**ATP6V0A1 (V-type proton ATPase 116 kDa subunit a 1), Bos taurus**

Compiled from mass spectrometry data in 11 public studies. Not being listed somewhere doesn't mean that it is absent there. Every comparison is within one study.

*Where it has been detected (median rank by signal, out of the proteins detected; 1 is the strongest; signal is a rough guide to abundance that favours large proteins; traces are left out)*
cerebral cortex | no. 120 of 1200 (1 study)
arcuate nucleus | no. 320 of 4300 (1 study)
anterior pituitary | no. 450 of 3800 (1 study)
embryo | no. 400 of 1700 (1 study)
8-12 cell embryo | no. 390 of 1600 (1 study)
4-6 cell embryo | no. 400 of 1600 (1 study)
kidney | no. 1300 of 5200 (1 study)
blastocyst | no. 990 of 2000 (1 study)
cumulus cells | no. 1100 of 2100 (1 study)
rumen epithelium | no. 1600 of 3000 (1 study)
myoblasts | no. 2400 of 4800 (1 study)
granulosa cells | no. 2300 of 4100 (1 study)

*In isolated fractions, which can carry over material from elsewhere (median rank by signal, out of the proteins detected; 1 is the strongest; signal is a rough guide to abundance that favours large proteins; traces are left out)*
rod outer segments, membranes | no. 110 of 2900 (1 study)

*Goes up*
conventional differentiation medium vs undifferentiated myoblasts in myoblast medium, in primary bovine myoblast lines derived from skeletal muscle and expanded in culture: 2.3-fold (n=2)

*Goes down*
blastocyst vs 8-12 cell stage, in pools of 4 in vivo-developed embryos from Holstein donor cows: 9.7-fold (n=4)